Title: LRP10, Low-density lipoprotein receptor-related protein 10 in Homo sapiens

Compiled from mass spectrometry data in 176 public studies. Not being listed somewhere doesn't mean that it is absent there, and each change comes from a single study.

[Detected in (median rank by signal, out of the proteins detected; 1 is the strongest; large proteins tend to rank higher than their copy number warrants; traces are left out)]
* urine — no. 590 of 2000 (5 studies, 360 to 840)
* IMR-90 cells — no. 1300 of 7500 (1 study)
* mesenchymal stem cells — no. 1900 of 6800 (1 study)
* MFM223 and MDA-MB-231 cells — no. 2100 of 6900 (1 study)
* gingival fibroblasts (Homo sapiens with Human alphaherpesvirus 1) — no. 2000 of 5200 (1 study)
* Tig120 fibroblasts — no. 1600 of 3500 (1 study)
* hepatic stellate cells — no. 2300 of 6400 (1 study)
* skin fibroblasts — no. 2500 of 7300 (2 studies, 2100 to 2800)
* bone marrow mesenchymal stem cells — no. 1200 of 1700 (1 study)
* NCI-H2030 cells — no. 2500 of 6200 (1 study)
* cardiac fibroblasts — no. 2000 of 3900 (1 study)
* articular chondrocytes — no. 2800 of 7200 (1 study)
* monocyte-derived macrophages — no. 2700 of 6300 (2 studies, 1200 to 4100)
* valve interstitial cells — no. 3000 of 7600 (1 study)
* foreskin fibroblasts — no. 2900 of 7200 (1 study)
* Ewing sarcoma cells — no. 3000 of 7300 (1 study)
* CaOV3 cells — no. 2500 of 5000 (1 study)
* brain microvascular endothelial cells — no. 2900 of 6500 (2 studies, 2800 to 3100)
* dermal fibroblasts — no. 2800 of 5900 (5 studies, 890 to 4100)
* astrocytes — no. 2600 of 4800 (2 studies, 1800 to 3400)
* proximal tubular epithelial cells — no. 3100 of 6400 (1 study)
* skin — no. 2300 of 3400 (1 study)
* blood outgrowth endothelial cells — no. 3500 of 8300 (1 study)
* HFF-1 cells (Homo sapiens with Human betaherpesvirus 5) — no. 2800 of 5100 (1 study)
* cholangiocytes — no. 3400 of 7500 (1 study)
* N/TERT-1 keratinocytes — no. 3300 of 6900 (1 study)
* MDA-MB-231 cells — no. 3100 of 6200 (13 studies, middle half 2100 to 4200)
* PEO1 cells — no. 3200 of 6300 (1 study)
* 1321N1 cells — no. 4200 of 11000 (1 study)
* Huh7 cells — no. 3800 of 8600 (4 studies, 2100 to 5600)
* BT-549 cells — no. 3600 of 7500 (1 study)
* DKFZ-BT66 cells — no. 3100 of 5700 (1 study)
* liver endothelial cells — no. 3900 of 8400 (1 study)
* blood neutrophils — no. 2600 of 4000 (1 study)
* aortic endothelial cells — no. 3900 of 8600 (1 study)
* MIA PaCa-2 cells — no. 3700 of 7700 (2 studies, 3300 to 4100)
* keratinocytes — no. 3000 of 4900 (1 study)
* 1BR3-hTERT cells — no. 3700 of 7400 (1 study)
* granulosa cells — no. 3200 of 5700 (1 study)
* lung endothelial cells — no. 4000 of 8500 (1 study)
* CD4+ T cells — no. 3800 of 7700 (1 study)
* LM2 cells — no. 3800 of 7400 (1 study)
* cardiac endothelial cells — no. 4000 of 8400 (1 study)
* iPSC-derived astrocytes — no. 3600 of 6900 (3 studies, 2000 to 3800)
* kidney tubular epithelial cells — no. 4200 of 9200 (1 study)
* HT-1080 cells — no. 4100 of 8500 (2 studies, 4000 to 4200)
* bone marrow mesenchymal stromal cells — no. 3400 of 5800 (1 study)
* OCI-Ly1 cells — no. 4000 of 7900 (1 study)
* kidney endothelial cells — no. 4100 of 8500 (1 study)
* DKFZ-BT40 cells — no. 3400 of 5600 (1 study)
* endothelial colony forming cells — no. 4200 of 8300 (1 study)
* A549-ACE2 cells — no. 3500 of 5700 (1 study)
* melanoma cells — no. 4000 of 7400 (1 study)
* A549-ACE2 cells (Homo sapiens with Severe acute respiratory syndrome-related coronavirus) — no. 3500 of 5700 (1 study)
* OV231 cells — no. 4000 of 7200 (1 study)
* ARPE-19 cells — no. 4300 of 8300 (1 study)
* brain endothelial cells — no. 4400 of 8500 (1 study)
* SW1463 cells — no. 4500 of 8600 (1 study)
* PC-3 cells — no. 4200 of 7600 (3 studies, 2500 to 4600)
* MDA-MB-231-LM2 cells — no. 3600 of 5600 (1 study)
* jejunal enteroids — no. 4000 of 6700 (1 study)
* HCCLM3 cells — no. 3700 of 5800 (1 study)
* astrocytes (Homo sapiens with Severe acute respiratory syndrome coronavirus 2) — no. 3600 of 5600 (1 study)
* astrocytes (Homo sapiens with Human immunodeficiency virus 1 with Severe acute respiratory syndrome coronavirus 2) — no. 3600 of 5600 (1 study)
* HFF-1 cells — no. 4200 of 7200 (2 studies, 3700 to 4600)
* COR-L24 cells — no. 4600 of 8500 (1 study)
* HUVEC — no. 4300 of 7500 (4 studies, 3700 to 6000)
* OV81.2 cells — no. 4200 of 7200 (1 study)
* SU.86.86 cells — no. 4500 of 7900 (1 study)
* intestinal organoid monolayers (Homo sapiens with microbial community) — no. 4100 of 6300 (1 study)
* fibroblasts (Homo sapiens with Murine respirovirus) — no. 4400 of 7300 (1 study)
* A549-ACE2 cells (Homo sapiens with Severe acute respiratory syndrome coronavirus 2) — no. 3900 of 5700 (1 study)
* HEK293 cells — no. 4600 of 8000 (2 studies, 4400 to 4800)
* SW1990 cells — no. 4300 of 7000 (1 study)
* fibroblasts — no. 4500 of 7500 (2 studies, 4400 to 4500)
* iPSC-derived macrophages — no. 5000 of 9100 (1 study)
* umbilical vein endothelial cells — no. 4300 of 6700 (1 study)
* iPSC-derived endothelial cells — no. 4300 of 6700 (1 study)
* MCF7 cells — no. 4700 of 7800 (5 studies, 2400 to 5500)
* HFFF-TERT fibroblasts — no. 4500 of 7000 (1 study)
* A549 cells — no. 4600 of 7400 (4 studies, 3100 to 5600)
* pericytes (Homo sapiens with Severe acute respiratory syndrome coronavirus 2) — no. 4400 of 6500 (1 study)
* colon organoids — no. 4700 of 7400 (1 study)
* Calu-3 cells — no. 4700 of 7400 (1 study)
* skin organoid epidermis — no. 4600 of 7100 (1 study)
* embryoid bodies — no. 4700 of 7200 (1 study)
* pericytes (Homo sapiens with Human immunodeficiency virus 1 with Severe acute respiratory syndrome coronavirus 2) — no. 4500 of 6500 (1 study)
* MCF10A cells — no. 4600 of 6900 (2 studies, 4200 to 5000)
* SH-SY5Y cells — no. 5200 of 8400 (1 study)
* HFFF-TERT fibroblasts (Homo sapiens with Vaccinia virus) — no. 4900 of 7200 (1 study)
* SK-MEL-28 cells — no. 6000 of 11000 (1 study)
* OVCAR-3 cells — no. 5000 of 7300 (1 study)
* induced pluripotent stem cells — no. 5100 of 7800 (1 study)
* microglia — no. 5000 of 7200 (1 study)
* NCI-H660 cells — no. 5800 of 9500 (1 study)
* HepG2 cells — no. 5600 of 8500 (3 studies, 2900 to 6300)
* LNCaP cells — no. 5800 of 8800 (1 study)
* SEM cells — no. 5700 of 8100 (1 study)
* colorectal tumor — no. 6600 of 10000 (1 study)

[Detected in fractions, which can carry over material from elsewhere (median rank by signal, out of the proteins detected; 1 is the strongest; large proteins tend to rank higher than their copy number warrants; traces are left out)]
* IMR-90 cells, insoluble fraction — no. 190 of 7300 (1 study)
* A549 cells, early endosomes (Homo sapiens with Influenza A virus) — no. 300 of 7400 (1 study)
* MRC-5 cells, membranes — no. 200 of 2800 (1 study)
* myoblasts, membranes — no. 220 of 3000 (1 study)
* A549 cells, late endosomes (Homo sapiens with Influenza A virus) — no. 540 of 7200 (1 study)
* engineered vascular tissue, soluble extract — no. 890 of 8100 (1 study)
* HEK293T cells, extracellular vesicles — no. 600 of 2500 (1 study)
* engineered vascular tissue, ECM-enriched extract (guanidine) — no. 1100 of 7800 (1 study)
* vascular smooth muscle cells, extracellular vesicles — no. 820 of 3900 (1 study)
* HEK293T cells, lysosomes — no. 800 of 2700 (1 study)
* IMR-90 cells, soluble fraction — no. 2100 of 7100 (1 study)

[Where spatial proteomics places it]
* golgi apparatus — SGBS adipocytes

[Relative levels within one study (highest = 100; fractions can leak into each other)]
* pleura cancer cell lines 100, biliary tract cancer cell lines 96, pancreas cancer cell lines 93, central nervous system cancer cell lines 88, down to bone cancer cell lines 30
* BT-549 cells 100, LCC2 cells 30, HCC1954 cells 26, HCC70 cells 26, down to HCC1187 cells 19
* BT-549 cells 100, MDA-MB-231 cells 21, SUM185PE cells 21, MDA-MB-453 cells 16, down to HCC1599 cells 11
* hepatic stellate cells 100, liver sinusoidal endothelial cells 14
* foreskin fibroblasts 100, embryoid bodies 31, induced pluripotent stem cells 30
* NALM-16 cells 100, SEM cells 94, TALL-104 cells 91, COG-LL-355h cells 84, down to RPMI-8402 cells 34
* fractions of MDA-MB-231 cells: small extracellular vesicles 100, blebbisomes 65, motile vesicles 36, large extracellular vesicles 20

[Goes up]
* human 1BR3-hTERT immortalized fibroblasts | 6 Gy irradiation (48 h) vs untreated, in PBRM1 knockout cells | 1.4× (n=2)
* human A549 lung epithelial cells carrying an ISG15-promoter Renilla reporter (AIR cells) | IFN-beta deltaS13 10x vs mock | 1.7× (n=3)
* human A549 lung carcinoma cells | 4 Gy ionizing radiation vs unirradiated, both PRDX6 knockdown | 2.4× (n=3)
* human BT-549 breast cancer cells vs human MCF-10A breast epithelial cells | BT-549 triple-negative breast cancer cells vs non-tumorigenic MCF-10A cells | 3.6× (n=9)
* human Caco-2 cells | TNFa-mix vs untreated | 5.6× (n=6)
* differentiated epithelial cells of human colon organoids grown in vitro vs stem cells of human colon organoids grown in vitro | differentiated cells vs stem cells | 1.6× (n=3)
* primary human coronary artery endothelial cells cultured for 7 days | 1% O2 vs 20% O2 for 7 days | 15× (n=5)
* cultured human cells (FamC set) | Torin plus ATR inhibitor vs Torin alone | 2.1× (n=4)
* cultured human cells (FamB set) | Torin plus ATR inhibitor vs Torin alone | 3.4× (n=4)
* cultured human cells | STM METTL3 inhibitor vs DMSO | 1.9× (n=4)
* human HEK293T cells | chronic heat stress 39 °C for 4 days vs 37 °C, Hsp90α knockout | 2.1× (n=3)
* human HepG2 cells | simvastatin (25 µM, 48 h) vs vehicle control | quantified only in simvastatin (n=3, technical repeats)
* human HFF-1 foreskin fibroblasts | HCMV infection (48 h) vs mock, in wild-type cells | 2.2× (n=4)
* human HFF-1 foreskin fibroblasts | HCMV infection (72 h) vs mock, in wild-type cells | 1.7× (n=4)
* human HFFF-TERT fibroblasts | MG132 (from 2 h after infection) vs no MG132, in vaccinia virus infection at 12 h | 2.1× (n=3)
* human HFFF-TERT fibroblasts, cell-surface glycoprotein enrichment | vaccinia virus infection (18 h) vs mock | 2.9× (n=2)
* human HT-1080 fibrosarcoma cells | miR-940 overexpression vs control pre-miR transfection | 2× (n=4)
* human HT-1080 fibrosarcoma cells | RSL3 vs vehicle (DMSO) | 1.5× (n=3)
* human HT29 colorectal cancer cells | PHD2 and GSTP1 double knockout vs control | 2.5× (n=3)
* human HT-29 colorectal adenocarcinoma cells | 25 µM mitragynine (24 h) vs DMSO vehicle | 2.4× (n=5)
* human HT-29 colorectal adenocarcinoma cells | 50 µM mitragynine (24 h) vs DMSO vehicle | 3.3× (n=5)
* human hTERT RPE-1 retinal pigment epithelial cells | ionizing radiation-induced senescence vs proliferating cells | 1.8× (n=4)
* human Huh7 hepatoma cells | 1 mM FAC vs untreated | 2.4× (n=4)
* human Huh7 hepatoma cells | 10 mM FAC vs untreated | 4.1× (n=4)
* human Huh7 hepatoma cells | 1 mM FAC with copper vs untreated | 2.6× (n=4)
* human Huh7 hepatoma cells | 10 mM FAC with copper vs untreated | 3.9× (n=4)
* laser-microdissected inner epidermis (excluding stratum corneum) of human skin biopsies | lesional vs non-lesional skin of psoriasis patients | 1.7× (n=8)
* human iPSC-derived endothelial cells vs human induced pluripotent stem cells | iPSC-derived endothelial cells (day 21) vs undifferentiated iPSCs | 8.2× (n=3)
* human induced pluripotent stem cells differentiated into keratinocytes in culture | day 17 of differentiation vs day 0 | 3.5× (n=5)
* human Ff-I01 iPSCs differentiated into hepatocyte-like cells in 2D culture | day 7 of differentiation vs day 0 iPSCs | 1.7× (n=3)
* human Ff-I01 iPSCs differentiated into hepatocyte-like cells in 2D culture | day 11 of differentiation vs day 0 iPSCs | 3.1× (n=3)
* human Ff-I01 iPSCs differentiated into hepatocyte-like cells in 2D culture | day 13 of differentiation vs day 0 iPSCs | 8× (n=3)
* human Ff-I01 iPSCs differentiated into hepatocyte-like cells in 2D culture | day 17 of differentiation vs day 0 iPSCs | 7× (n=2)
* human Ff-I01 iPSCs differentiated into hepatocyte-like cells in 2D culture | day 21 of differentiation vs day 0 iPSCs | 10× (n=3)
* human jejunal enteroids derived from adult stem cells | basal-out suspension culture vs Matrigel culture, both in differentiation medium for 6 days | 3.2× (n=4)
* human K029A melanoma cells | pitavastatin (24 h) vs DMSO, in BRAF-inhibitor resistant cells | 1.4× (n=3)
* human K029A melanoma cells | chronic BRAF-inhibitor resistant vs parental, both DMSO-treated | 3× (n=3)
* human K562 leukemia cells | CDS2 knockout vs control sgRNA | 2.7× (n=4)
* lysosomes isolated by Lyso-IP from human K562 CRISPRi cells (total lysosomal extract) | MYLIP knockdown vs non-targeting control | 1.6× (n=3)
* lysosomes isolated by Lyso-IP from human K562 CRISPRi cells (total lysosomal extract) | ATP6V1E1 knockdown vs non-targeting control | 3× (n=3)
* human LNCaP cells grown in charcoal-stripped serum medium | 10 nM R1881 vs ethanol vehicle | 3.6× (n=3)
* human MCF10A cells | TGF-β1 (10 days) vs untreated | 1.3× (n=2)
* human MCF-7 breast cancer cells | FGF4 (24 h) vs control | quantified only in FGF4 24 h (n=3)
* human MDA-MB-231 breast cancer cells | PLXNB2 siRNA knockdown vs control siRNA, both as clusters | 2.2× (n=3)
* human MDA-MB-231 breast cancer cells | palbociclib (7 days) vs DMSO, in serum-containing medium | 3.7× (n=2)
* human MDA-MB-231 breast cancer cells | palbociclib (7 days) vs DMSO, serum-free medium for the last 24 h | 1.8× (n=3)
* human MDA-MB-231 breast cancer cells vs human MCF-10A breast epithelial cells | MDA-MB-231 triple-negative breast cancer cells vs non-tumorigenic MCF-10A cells | 4.5× (n=9)
* human MDA-MB-231 triple-negative breast cancer cells | radioresistant vs parental (radiosensitive) | 1.8× (n=3)
* Mel-167 circulating melanoma tumor cell line with doxycycline-inducible CTTN shRNA | doxycycline-induced CTTN knockdown vs uninduced | 2.1× (n=3)
* human MIA PaCa-2 pancreatic cancer cells | JPH203 plus MK-2206 vs JPH203 alone | 2.6× (n=3)
* human OCI-Ly18 diffuse large B cell lymphoma cells | EZH2 inhibitor vs DMSO | 1.8× (n=4)
* human OCI-Ly18 diffuse large B cell lymphoma cells | DOT1L inhibitor plus EZH2 inhibitor vs DMSO | 1.9× (n=4)
* human OCI-Ly7 diffuse large B cell lymphoma cells | EZH2 inhibitor vs DMSO | 2.4× (n=4)
* human OCI-Ly8 diffuse large B cell lymphoma cells | DOT1L inhibitor vs DMSO | 2.2× (n=4)
* human OCI-Ly8 diffuse large B cell lymphoma cells | EZH2 inhibitor vs DMSO | 3× (n=4)
* human OCI-Ly8 diffuse large B cell lymphoma cells | DOT1L inhibitor plus EZH2 inhibitor vs DMSO | 3.5× (n=4)
* human OMM2.5 uveal melanoma cells expressing Cas9 with a doxycycline-inducible CDS2 sgRNA | doxycycline-induced CDS2 knockout vs DMSO vehicle | 1.5× (n=3)
* human PANC-1 pancreatic cancer cells | RMC-7977 (168 h) vs DMSO | 1.7× (n=3)
* human PC-3 prostate cancer cells | β-boswellic acid (50 µM, 48 h) vs untreated | 1.9× (n=3)
* human SEM B-cell acute lymphoblastic leukemia cells carrying an auxin-inducible degron on CTCF | CTCF degradation by IAA (24 h) vs untreated | 1.5× (n=3)
* human SEM B-cell acute lymphoblastic leukemia cells carrying an auxin-inducible degron on CTCF | CTCF degradation by IAA (48 h) vs untreated | 1.3× (n=3)
* human SH-SY5Y neuroblastoma cells | differentiation for 10 days vs undifferentiated, wild type | 1.6× (n=3)
* human SKBR3 cells | 10-fold excess cysteine vs complete medium (24 h) | 1.6× (n=3)
* human SK-MEL-2 melanoma cells | CDS2 knockout vs control sgRNA | 1.8× (n=4)
* human SW1222 colorectal cancer cells | acidic pH 6.4 vs pH 7.4, both in hypoxia | 1.7× (n=3)
* human THP-1 monocytic cells | 40 nM bis-HTE-dd-cGAMP for 18 h vs untreated | 2.2× (n=4)
* human TOV-112D ovarian cancer cells treated with transfection reagent | tRNALeu(TAA) transfection vs no tRNA, both with 100 nM camptothecin | 2.7× (n=3)
* small extracellular vesicles from human triple-negative breast cancer cells | chloroquine vs untreated | 1.9× (n=3)
* human umbilical vein endothelial cells (HUVEC) cultured under flow or static conditions | laminar shear stress vs static | 2.5× (n=4)
* human umbilical vein endothelial cells (HUVEC) cultured under flow or static conditions | oscillatory shear stress vs static | 2× (n=4)
* human VL-17A cells (HepG2 derivative overexpressing alcohol dehydrogenase and CYP2E1) | 100 mM ethanol for 48 h vs untreated | 2.4× (n=5)

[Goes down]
* human 22Rv1 prostate cancer cells vs human RWPE-1 benign prostate epithelial cells | 22Rv1 prostate cancer cells vs benign RWPE-1 cells, both in MEM | 6.2× (n=3)
* human A549 lung epithelial cells | A. baumannii outer membrane vesicles (100 μg/ml, 3 h) vs PBS | 1.7× (n=5)
* human A549-ACE2 cells | tubercidin vs DMSO, SARS-CoV-2 infected | 1.6× (n=4)
* human Calu-3 cells | SARS-CoV-2 infection (24 h) vs mock | 2.1× (n=3)
* laser-microdissected epithelial cells from human fallopian tube lesions and high-grade serous carcinoma | STIL vs FOXJ1-negative epithelium | 1.7× (n=8)
* human HEK293 cells | COX6B1 knockout vs wild type | quantified only in Wild type (n=3)
* human HEK293 cells | ATP5F1B knockout vs wild type | 1.5× (n=3)
* human HEK293 wild-type cells | hypoxia (1% O2, 1 week) vs normoxia (21% O2) | 2× (n=3)
* human HEK cells with inducible His-tagged AFG3L2 | doxycycline-induced AFG3L2 E408Q vs uninduced (DMSO) | 2× (n=5)
* human HEK cells with inducible His-tagged SPG7 | doxycycline-induced SPG7 E409Q vs uninduced (DMSO) | 2.2× (n=5)
* human HFFF-TERT fibroblasts | vaccinia virus 18 h vs 18 h mock | 1.5× (n=3)
* human HMC3 microglial cells | narciclasine (24 h) vs DMSO | 2.2× (n=3)
* human HT-1080 cells | NCGC-6782 (1 µM, 24 h) vs DMSO | 1.7× (n=4)
* human iPSC-derived cells carrying doxycycline-inducible NGN2, cultured feeder-free | day 14 of neuronal induction vs undifferentiated iPSCs | 4.7× (n=3)
* human induced pluripotent stem cells 201B7 vs human dermal fibroblasts HDF1388 in culture | iPSC 201B7 vs parental dermal fibroblasts | 8.5× (n=3)
* human K029A melanoma cells | pitavastatin plus GGPP vs pitavastatin alone, in BRAF-inhibitor resistant cells | 1.4× (n=3)
* immortalized human KM155C25 skeletal muscle satellite cells | differentiation day 2 (48 h) vs proliferating myoblasts (day -1) | 1.4× (n=3)
* human LNCaP prostate cancer cells vs human RWPE-1 benign prostate epithelial cells | LNCaP prostate cancer cells vs benign RWPE-1 cells, both in MEM | 12× (n=3)
* human LNCaP cells | compound T (48 h) vs DMSO | quantified only in LNCaP DMSO (n=3)
* early-stage non-small cell lung cancer tumours | large cell neuroendocrine carcinoma vs adenocarcinoma | 1.4× (n=10)
* human OE33 oesophageal adenocarcinoma cells | radioresistant OE33R vs parental radiosensitive OE33P | 2.1× (n=4)
* human PaTu-8902 pancreatic cancer cells | 500 nM brequinar (7 days) vs DMSO | 1.3× (n=3)
* human PaTu-8902 pancreatic cancer cells | 5 uM brequinar (7 days) vs DMSO | 2.1× (n=3)
* human PC3 prostate cancer cells vs human RWPE-1 benign prostate epithelial cells | PC3 prostate cancer cells vs benign RWPE-1 cells, both in MEM | 1.8× (n=3)
* primary human hepatocytes in culture | diclofenac (6 h) vs untreated | 1.9× (n=3)
* primary human hepatocytes in culture | interleukin-6 plus diclofenac vs interleukin-6 alone (6 h) | 2.8× (n=3)
* human RWPE-1 benign prostate epithelial cells | KSFM vs MEM culture medium in RWPE-1 cells | 3.1× (n=3)
* PMA-differentiated human THP-1 macrophages | MVA infection (4 h) vs mock-infected (4 h) | 1.8× (n=2)
* PMA-differentiated human THP-1 macrophages | MVA infection (12 h) vs mock-infected (12 h) | 2.7× (n=2)
* PMA-differentiated human THP-1 macrophages | MVA infection with cytosine arabinoside (12 h) vs mock-infected (12 h) | 2.9× (n=2)
* urine of adult people | CKD stage 3 vs healthy controls | 2.8× (n=6)

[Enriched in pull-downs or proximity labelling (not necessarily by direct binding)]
* anti-HA pull-downs from human A549 cells expressing HA-tagged viral proteins | HA-SARS-CoV-2 ORF3 pull-down vs control pull-down | 6.5× (n=4)
* anti-FLAG pull-downs from human BT-12 atypical teratoid rhabdoid tumor cells | 3xFLAG-AMBRA1 pull-down vs 3xFLAG alone, both with pevonedistat | 2.1× (n=5)
* anti-EED pull-downs from human fibroblasts vs anti-IgG pull-downs from human fibroblasts | EED pull-down vs IgG control, cycling cells | 3× (n=3)
* anti-EZH1 pull-downs from human fibroblasts vs anti-IgG pull-downs from human fibroblasts | EZH1 pull-down vs IgG control, cycling cells | 2× (n=3)
* anti-GFP pull-downs from human MCF-7 cells overexpressing GFP-tagged proteins vs anti-GFP pull-downs from human MCF-7 cells overexpressing GFP | GFP-TSPN6 pull-down vs GFP alone | quantified only in GFP-TSPN6 (n=4)
* anti-FLAG pull-downs from human MDA-MB-231 cells | Flag-UBL3 pull-down vs Flag-UBL3 C113/114A mutant pull-down | 6.6× (n=3)
* streptavidin pull-downs of biotinylated proteins from human MRC-5/hTERT lung fibroblasts expressing TurboID fusions | IFNAR1-TurboID vs Lyn11-GFP-TurboID, both with IFN-α2 for 20 min | quantified only in IFNAR1 20 min (n=3)
* streptavidin pull-downs of biotinylated proteins from human MRC-5/hTERT lung fibroblasts expressing TurboID fusions | IFNAR1-TurboID vs Lyn11-GFP-TurboID, both with IFN-α2 for 60 min | quantified only in IFNAR1 60 min (n=3)
* streptavidin pull-downs of newly synthesized extracellular matrix proteins from human NCI-H358 lung carcinoma cell tumoroids | Ac4GalNAz-labelled pull-down vs vehicle (DMSO) pull-down | quantified only in tumoroid Ac4GalNAz (n=4)

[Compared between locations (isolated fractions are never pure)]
* Homo sapiens A549 cells | late vs early endosomes, infected without amphotericin B | 1.8× lower (n=3)
* Homo sapiens | fibroblasts vs iPSCs | 3.3× higher (n=3)
* Homo sapiens | hepatic stellate cells vs hepatocytes | quantified only in Stellate cells (n=3)
* Homo sapiens | KURAMOCHI vs CAOV3 cells | 8.3× lower (n=6)
* extracellular vesicles from human MDA-MB-231 breast cancer cells | MoVes vs small EVs | 2.6× lower (n=3)
* Homo sapiens | fibroblast-like synoviocytes vs mesenchymal stromal cells | 3.1× lower (n=5)

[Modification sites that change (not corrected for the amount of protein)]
* S576 phosphorylation (Q7Z4F1): human RPE-1 retinal pigment epithelial cells | DYRK1A(WT)-SFB overexpression vs parental | 1.9× higher (n=4)
* S576 phosphorylation (Q7Z4F1): human RPE-1 retinal pigment epithelial cells | kinase-dead DYRK1A(K188R)-SFB vs wild-type DYRK1A-SFB overexpression | 2.7× lower (n=4)
* S585 phosphorylation (Q7Z4F1): human RPE-1 retinal pigment epithelial cells | DYRK1A(WT)-SFB overexpression vs parental | 1.6× higher (n=4)
* S585 phosphorylation (Q7Z4F1): human RPE-1 retinal pigment epithelial cells | kinase-dead DYRK1A(K188R)-SFB vs wild-type DYRK1A-SFB overexpression | 2.1× lower (n=4)
* T583 phosphorylation (Q7Z4F1): human ML-1 cells | 10% serum (10 min) vs untreated | 3.1× lower (n=4)